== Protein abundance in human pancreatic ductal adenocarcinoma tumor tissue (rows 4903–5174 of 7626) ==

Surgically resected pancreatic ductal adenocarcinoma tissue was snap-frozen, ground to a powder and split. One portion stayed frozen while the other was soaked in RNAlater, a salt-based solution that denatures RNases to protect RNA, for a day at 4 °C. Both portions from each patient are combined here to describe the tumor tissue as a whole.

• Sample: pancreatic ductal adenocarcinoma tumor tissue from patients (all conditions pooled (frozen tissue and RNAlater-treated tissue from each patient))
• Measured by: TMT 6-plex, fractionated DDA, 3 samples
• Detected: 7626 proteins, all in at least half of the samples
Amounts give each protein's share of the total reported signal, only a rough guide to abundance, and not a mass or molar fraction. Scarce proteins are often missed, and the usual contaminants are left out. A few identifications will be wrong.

Major centromere autoantigen B (CENPB): 13 ppm; Multiple inositol polyphosphate phosphatase 1 (MINPP1): 13 ppm; 1-acyl-sn-glycerol-3-phosphate acyltransferase delta (AGPAT4): 13 ppm; Rab11 family-interacting protein 5 (RAB11FIP5): 13 ppm; Serine/threonine-protein kinase VRK2 (VRK2): 13 ppm; Macrophage receptor MARCO (MARCO): 13 ppm; Zinc-regulated GTPase metalloprotein activator 1A (ZNG1A/ZNG1B/ZNG1E/…): 13 ppm; Glucose-induced degradation protein 8 homolog (GID8): 13 ppm; Death domain-associated protein 6 (DAXX): 13 ppm; WD repeat-containing protein 48 (WDR48): 13 ppm; Zinc finger protein 185 (ZNF185): 13 ppm; RAS guanyl-releasing protein 2 (RASGRP2): 13 ppm; Integrin beta-like protein 1 (ITGBL1): 13 ppm; MAP kinase-activated protein kinase 3 (MAPKAPK3): 13 ppm; Protein furry homolog (FRY): 13 ppm; Nuclear transcription factor Y subunit beta (NFYB): 13 ppm; Serine/threonine-protein kinase Sgk3 (SGK3): 13 ppm.
E3 ubiquitin-protein ligase TRIM38 (TRIM38): 13 ppm; Matrix-remodeling-associated protein 7 (MXRA7): 13 ppm; tRNA (guanine(10)-N(2))-methyltransferase TRMT11 (TRMT11): 13 ppm; Myotubularin-related protein 9 (MTMR9): 13 ppm; Rab proteins geranylgeranyltransferase component A 1 (CHM): 13 ppm; Coatomer subunit zeta-2 (COPZ2): 13 ppm; Tyrosine-protein kinase Fgr (FGR): 13 ppm; Merlin (NF2): 13 ppm; Gasdermin-B (GSDMB): 13 ppm; DENN domain-containing protein 3 (DENND3): 13 ppm; Calcium-dependent secretion activator 2 (CADPS2): 13 ppm; Ras-related protein Rab-3A (RAB3A): 13 ppm; Mitochondrial import receptor subunit TOM20 homolog (TOMM20): 13 ppm; Neurochondrin (NCDN): 13 ppm; CMRF35-like molecule 1 (CD300LF): 13 ppm; ATPase WRNIP1 (WRNIP1): 13 ppm; Short-chain dehydrogenase/reductase 3 (DHRS3): 13 ppm.
RAC-gamma serine/threonine-protein kinase (AKT3): 13 ppm; Aladin (AAAS): 13 ppm; Epidermal growth factor receptor kinase substrate 8-like protein 3 (EPS8L3): 13 ppm; Rho GTPase-activating protein 5 (ARHGAP5): 13 ppm; Ubiquinone biosynthesis protein COQ9, mitochondrial (COQ9): 13 ppm; ATP-binding cassette sub-family B member 10, mitochondrial (ABCB10): 13 ppm; CREB-regulated transcription coactivator 3 (CRTC3): 13 ppm; U6 snRNA-associated Sm-like protein LSm8 (LSM8): 13 ppm; DNA-3-methyladenine glycosylase (MPG): 13 ppm; N-chimaerin (CHN1): 13 ppm; BUB3-interacting and GLEBS motif-containing protein ZNF207 (ZNF207): 13 ppm; Integrator complex assembly factor BRAT1 (BRAT1): 13 ppm; Protein FAM234A (FAM234A): 13 ppm; Protein CREG1 (CREG1): 13 ppm; Sideroflexin-4 (SFXN4): 13 ppm; Leucine-rich repeat flightless-interacting protein 2 (LRRFIP2): 13 ppm; Cyclin-dependent kinase 16 (CDK16): 13 ppm.
Phosphoserine phosphatase (PSPH): 13 ppm; PTB-containing, cubilin and LRP1-interacting protein (PID1): 13 ppm; CUB domain-containing protein 1 (CDCP1): 13 ppm; Tripartite motif-containing protein 2 (TRIM2): 13 ppm; Helicase SRCAP (SRCAP): 13 ppm; MYND-type zinc finger-containing chromatin reader ZMYND8 (ZMYND8): 13 ppm; Palmitoyltransferase ZDHHC5 (ZDHHC5): 13 ppm; GPI ethanolamine phosphate transferase 2, catalytic subunit (PIGG): 13 ppm; E3 ubiquitin-protein ligase RNF123 (RNF123): 13 ppm; Slit homolog 3 protein (SLIT3): 13 ppm; Claudin domain-containing protein 1 (CLDND1): 13 ppm; Selenoprotein P (SELENOP): 13 ppm; Voltage-gated chloride channel TMC4 (TMC4): 13 ppm; Double-stranded RNA-binding protein Staufen homolog 2 (STAU2): 13 ppm; Calcium-binding protein 39-like (CAB39L): 13 ppm; Ubiquitin carboxyl-terminal hydrolase 11 (USP11): 13 ppm; HLA class I histocompatibility antigen, alpha chain F (HLA-F): 13 ppm.
Aftiphilin (AFTPH): 13 ppm; Receptor-type tyrosine-protein phosphatase gamma (PTPRG): 13 ppm; Transcription initiation factor TFIID subunit 9B (TAF9B/TAF9): 13 ppm; Adenosylhomocysteinase 3 (AHCYL2): 13 ppm; Ribonuclease P protein subunit p38 (RPP38): 13 ppm; Large ribosomal subunit protein mL50 (MRPL50): 13 ppm; Zinc fingers and homeoboxes protein 2 (ZHX2): 13 ppm; Sialidase-1 (NEU1): 13 ppm; Large ribosomal subunit protein mL49 (MRPL49): 13 ppm; THO complex subunit 5 (THOC5): 12 ppm; Rho guanine nucleotide exchange factor TIAM1 (TIAM1): 12 ppm; CCR4-NOT transcription complex subunit 6-like (CNOT6L/CNOT6): 12 ppm; WD repeat-containing protein 47 (WDR47): 12 ppm; Aminomethyltransferase, mitochondrial (AMT): 12 ppm; Zinc finger protein 687 (ZNF687): 12 ppm; Transcriptional regulator QRICH1 (QRICH1): 12 ppm; Cytochrome P450 2S1 (CYP2S1): 12 ppm.
Receptor-type tyrosine-protein phosphatase epsilon (PTPRE): 12 ppm; Choline/ethanolamine kinase (CHKB): 12 ppm; Syndecan-1 (SDC1): 12 ppm; Sushi, von Willebrand factor type A, EGF and pentraxin domain-containing protein 1 (SVEP1): 12 ppm; Kinesin-associated protein 3 (KIFAP3): 12 ppm; Vascular endothelial growth factor receptor 1 (FLT1): 12 ppm; Endothelial protein C receptor (PROCR): 12 ppm; Dimethyladenosine transferase 2, mitochondrial (TFB2M): 12 ppm; Ras-related protein Rab-43 (RAB43): 12 ppm; ETS-related transcription factor Elf-1 (ELF1): 12 ppm; Sacsin (SACS): 12 ppm; Coiled-coil domain-containing protein 124 (CCDC124): 12 ppm; Galactose-3-O-sulfotransferase 4 (GAL3ST4): 12 ppm; Ephrin type-B receptor 3 (EPHB3): 12 ppm; Proteoglycan 4 (PRG4): 12 ppm; Golgi SNAP receptor complex member 2 (GOSR2): 12 ppm; Zinc finger and BTB domain-containing protein 20 (ZBTB20): 12 ppm.
DGAT1/2-independent enzyme synthesizing storage lipids (TMEM68): 12 ppm; Transmembrane 6 superfamily member 1 (TM6SF1): 12 ppm; Histone acetyltransferase KAT7 (KAT7): 12 ppm; Enhancer of mRNA-decapping protein 3 (EDC3): 12 ppm; NAD-dependent protein deacetylase sirtuin-2 (SIRT2): 12 ppm; Retinoblastoma-binding protein 5 (RBBP5): 12 ppm; Coronin-2A (CORO2A): 12 ppm; Microtubule-associated tumor suppressor 1 (MTUS1): 12 ppm; Protein FAM98C (FAM98C): 12 ppm; Tandem C2 domains nuclear protein (TC2N): 12 ppm; Ribulose-phosphate 3-epimerase (RPE): 12 ppm; Cyclin-L2 (CCNL2): 12 ppm; Proline-serine-threonine phosphatase-interacting protein 2 (PSTPIP2): 12 ppm; Phosphorylase b kinase regulatory subunit alpha, liver isoform (PHKA2): 12 ppm; Kanadaptin (SLC4A1AP): 12 ppm; Polypeptide N-acetylgalactosaminyltransferase 11 (GALNT11): 12 ppm; Tyrosine-protein kinase ZAP-70 (ZAP70): 12 ppm.
Arf-GAP with coiled-coil, ANK repeat and PH domain-containing protein 1 (ACAP1): 12 ppm; Glycogen synthase kinase-3 alpha (GSK3A): 12 ppm; Coxsackievirus and adenovirus receptor (CXADR): 12 ppm; DNA-directed RNA polymerase I subunit RPA1 (POLR1A): 12 ppm; Protein FAM50A (FAM50A): 12 ppm; Dehydrogenase/reductase SDR family member 11 (DHRS11): 12 ppm; Carboxypeptidase M (CPM): 12 ppm; Myosin light chain 3 (MYL3/MYL1): 12 ppm; Protein SERAC1 (SERAC1): 12 ppm; ERI1 exoribonuclease 3 (ERI3): 12 ppm; C5a anaphylatoxin chemotactic receptor 1 (C5AR1): 12 ppm; Nuclear factor of activated T-cells, cytoplasmic 4 (NFATC4): 12 ppm; REST corepressor 3 (RCOR3): 12 ppm; Pleckstrin homology domain-containing family F member 1 (PLEKHF1): 12 ppm; Acyl-coenzyme A synthetase ACSM3, mitochondrial (ACSM3): 12 ppm; Myelin protein zero-like protein 2 (MPZL2): 12 ppm; Multimerin-2 (MMRN2): 12 ppm.
TNF receptor-associated factor 1 (TRAF1): 12 ppm; Probable N-acetyltransferase 14 (NAT14): 12 ppm; TBC1 domain family member 10A (TBC1D10A): 12 ppm; Signal-induced proliferation-associated 1-like protein 1 (SIPA1L1): 12 ppm; Armadillo repeat-containing protein 6 (ARMC6): 12 ppm; Centrosomal protein of 135 kDa (CEP135): 12 ppm; Pyridine nucleotide-disulfide oxidoreductase domain-containing protein 1 (PYROXD1): 12 ppm; Acylphosphatase-1 (ACYP1): 12 ppm; Probable thioesterase PNKD (PNKD): 12 ppm; Secernin-2 (SCRN2): 12 ppm; Peroxisomal ATPase PEX1 (PEX1): 12 ppm; NCK-interacting protein with SH3 domain (NCKIPSD): 12 ppm; Collagen alpha-1(VII) chain (COL7A1): 12 ppm; GTPase NRas (NRAS): 12 ppm; Nucleoporin NDC1 (NDC1): 12 ppm; THO complex subunit 6 (THOC6): 12 ppm; Pre-B-cell leukemia transcription factor 1 (PBX1): 12 ppm.
Small ribosomal subunit protein uS10m (MRPS10): 12 ppm; Neuroendocrine protein 7B2 (SCG5): 12 ppm; Phosducin-like protein (PDCL): 12 ppm; Tetratricopeptide repeat protein 13 (TTC13): 12 ppm; Ubiquitin-conjugating enzyme E2 H (UBE2H): 12 ppm; Endonuclease/exonuclease/phosphatase family domain-containing protein 1 (EEPD1): 12 ppm; RNA binding protein fox-1 homolog 2 (RBFOX2/RBFOX1/RBFOX3): 12 ppm; ATP-dependent RNA helicase DDX39A (DDX39A): 12 ppm; Mitochondrial inner membrane protein Mpv17 (MPV17): 12 ppm; Transcription initiation factor TFIID subunit 10 (TAF10): 12 ppm; Anaphase-promoting complex subunit 4 (ANAPC4): 12 ppm; Syntaxin-10 (STX10): 12 ppm; Rho GTPase-activating protein SYDE1 (SYDE1): 12 ppm; Survival motor neuron protein (SMN1): 12 ppm; Nucleolar protein 10 (NOL10): 12 ppm; Heme A synthase COX15 (COX15): 12 ppm; Presenilin-associated rhomboid-like protein, mitochondrial (PARL): 12 ppm.
BPI fold-containing family B member 1 (BPIFB1): 12 ppm; Large ribosomal subunit protein uL24m (MRPL24): 12 ppm; Lysophospholipase D GDPD1 (GDPD1): 12 ppm; Exostosin-2 (EXT2): 12 ppm; Translational activator of cytochrome c oxidase 1 (TACO1): 12 ppm; Zinc transporter ZIP10 (SLC39A10): 12 ppm; 2'-5'-oligoadenylate synthase-like protein (OASL): 12 ppm; Torsin-2A (TOR2A): 12 ppm; Carbonic anhydrase 4 (CA4): 12 ppm; WD repeat-containing protein 13 (WDR13): 12 ppm; 1-acyl-sn-glycerol-3-phosphate acyltransferase epsilon (AGPAT5): 12 ppm; Proline-rich protein 14 (PRR14): 12 ppm; EARP and GARP complex-interacting protein 1 (EIPR1): 12 ppm; Serine/threonine-protein phosphatase 4 regulatory subunit 1 (PPP4R1): 12 ppm; Protein cereblon (CRBN): 12 ppm; Nonsense-mediated mRNA decay factor SMG5 (SMG5): 12 ppm; Platelet-activating factor acetylhydrolase 2, cytoplasmic (PAFAH2): 12 ppm.
Probable ATP-dependent RNA helicase DDX60-like (DDX60L): 12 ppm; Interleukin-1 receptor antagonist protein (IL1RN): 12 ppm; Zinc finger matrin-type protein 2 (ZMAT2): 12 ppm; Ribosomal protein S6 kinase alpha-5 (RPS6KA5): 12 ppm; 3'-5' exoribonuclease HELZ2 (HELZ2): 12 ppm; Serine racemase (SRR): 12 ppm; Ubiquilin-2 (UBQLN2): 12 ppm; Phosphatidylcholine transfer protein (PCTP): 12 ppm; Cytosolic iron-sulfur assembly component 3 (CIAO3): 12 ppm; Calcyphosin (CAPS): 12 ppm; Transmembrane protein 161A (TMEM161A): 12 ppm; Probable phospholipid-transporting ATPase IIB (ATP9B): 12 ppm; Pentraxin-related protein PTX3 (PTX3): 12 ppm; Ankyrin repeat and MYND domain-containing protein 2 (ANKMY2): 12 ppm; Ras-related protein Rab-9A (RAB9A): 12 ppm; E3 ubiquitin-protein ligase KCMF1 (KCMF1): 12 ppm; Cyclin-K (CCNK): 12 ppm.
Pre-mRNA cleavage complex 2 protein Pcf11 (PCF11): 11 ppm; Methylsterol monooxygenase 1 (MSMO1): 11 ppm; Long-chain specific acyl-CoA dehydrogenase, mitochondrial (ACADL): 11 ppm; [F-actin]-monooxygenase MICAL3 (MICAL3): 11 ppm; Plexin-B1 (PLXNB1): 11 ppm; Small nuclear ribonucleoprotein F (SNRPF): 11 ppm; Cytokine receptor-like factor 3 (CRLF3): 11 ppm; Pseudouridine-5'-phosphatase (PUDP): 11 ppm; Lethal(2) giant larvae protein homolog 1 (LLGL1): 11 ppm; RNA-binding protein PNO1 (PNO1): 11 ppm; Glycerophosphocholine phosphodiesterase GPCPD1 (GPCPD1): 11 ppm; Polypeptide N-acetylgalactosaminyltransferase 6 (GALNT6): 11 ppm; Mitochondrial potassium channel (CCDC51): 11 ppm; Polypeptide N-acetylgalactosaminyltransferase 12 (GALNT12): 11 ppm; DNA replication licensing factor MCM2 (MCM2): 11 ppm; 3-oxoacyl-[acyl-carrier-protein] synthase, mitochondrial (OXSM): 11 ppm; StAR-related lipid transfer protein 5 (STARD5): 11 ppm.
Thioredoxin-related transmembrane protein 2 (TMX2): 11 ppm; ADP-ribosylation factor-like protein 6-interacting protein 6 (ARL6IP6): 11 ppm; Protein UXT (UXT): 11 ppm; Plakophilin-4 (PKP4): 11 ppm; Vesicle transport through interaction with t-SNAREs homolog 1A (VTI1A): 11 ppm; UDP-glucose:glycoprotein glucosyltransferase 2 (UGGT2): 11 ppm; 1-phosphatidylinositol 3-phosphate 5-kinase (PIKFYVE): 11 ppm; Voltage-dependent calcium channel gamma-6 subunit (CACNG6): 11 ppm; Histone acetyltransferase type B catalytic subunit (HAT1): 11 ppm; Kin of IRRE-like protein 1 (KIRREL1): 11 ppm; Glycoprotein-N-acetylgalactosamine 3-beta-galactosyltransferase 1 (C1GALT1): 11 ppm; Synaptotagmin-7 (SYT7): 11 ppm; BAG family molecular chaperone regulator 1 (BAG1): 11 ppm; Macoilin (MACO1): 11 ppm; Mediator of RNA polymerase II transcription subunit 12 (MED12): 11 ppm; Leucine-rich repeat-containing protein 25 (LRRC25): 11 ppm; Small ribosomal subunit protein bS1m (MRPS28): 11 ppm.
Armadillo-like helical domain-containing protein 3 (ARMH3): 11 ppm; Phenylalanine--tRNA ligase, mitochondrial (FARS2): 11 ppm; Regulator of nonsense transcripts 3B (UPF3B): 11 ppm; Rho GTPase-activating protein 26 (ARHGAP26): 11 ppm; Ig-like domain-containing protein (A0A0G2JRQ6): 11 ppm; T-cell surface glycoprotein CD4 (CD4): 11 ppm; Nischarin (NISCH): 11 ppm; Mediator of RNA polymerase II transcription subunit 8 (MED8): 11 ppm; Insulin-like growth factor-binding protein 6 (IGFBP6): 11 ppm; Angio-associated migratory cell protein (AAMP): 11 ppm; Splicing factor, suppressor of white-apricot homolog (SFSWAP): 11 ppm; CD180 antigen (CD180): 11 ppm; Somatomedin-B and thrombospondin type-1 domain-containing protein (SBSPON): 11 ppm; Large ribosomal subunit protein uL23m (MRPL23): 11 ppm; Methyl-CpG-binding domain protein 1 (MBD1): 11 ppm; Heat shock 70 kDa protein 14 (HSPA14): 11 ppm; Beta-1,4-galactosyltransferase 4 (B4GALT4): 11 ppm.
OTU domain-containing protein 7B (OTUD7B): 11 ppm; E3 ubiquitin-protein ligase RING1 (RING1): 11 ppm; C-C motif chemokine 5 (CCL5): 11 ppm; Granzyme A (GZMA): 11 ppm; Ubiquitin-conjugating enzyme E2 D1 (UBE2D1/UBE2D4): 11 ppm; Attractin (ATRN): 11 ppm; BLOC-1-related complex subunit 6 (BORCS6): 11 ppm; Peroxisomal carnitine O-octanoyltransferase (CROT): 11 ppm; DNA polymerase beta (POLB): 11 ppm; T cell receptor beta constant 2 (TRBC2/TRBC1): 11 ppm; Serine/threonine-protein phosphatase PP1-gamma catalytic subunit (PPP1CC): 11 ppm; RNA polymerase-associated protein RTF1 homolog (RTF1): 11 ppm; Metaxin-3 (MTX3): 11 ppm; Arginine-hydroxylase NDUFAF5, mitochondrial (NDUFAF5): 11 ppm; Mitochondrial enolase superfamily member 1 (ENOSF1): 11 ppm; A-kinase anchor protein 8-like (AKAP8L): 11 ppm; Protein Hikeshi (HIKESHI): 11 ppm.